# Huntingtin interacting protein 1 (HIP1), Equus caballus [A0A3Q2I4J6]

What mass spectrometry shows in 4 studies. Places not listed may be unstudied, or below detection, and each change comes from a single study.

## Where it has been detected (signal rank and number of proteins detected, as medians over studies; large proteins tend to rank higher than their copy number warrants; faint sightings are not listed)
• myofibroblasts; rank 980 of 3200 (1 study)
• articular cartilage; rank 1300 of 3000 (1 study)
• deep digital flexor tendon; rank 1600 of 3900 (1 study)
• left atrium; rank 1800 of 4500 (1 study)
• superficial digital flexor tendon; rank 1800 of 4600 (1 study)
• right atrium; rank 1900 of 4800 (1 study)
• right ventricle; rank 2000 of 4600 (1 study)
• common digital extensor tendon; rank 1800 of 3800 (1 study)
• left ventricle; rank 2300 of 4500 (1 study)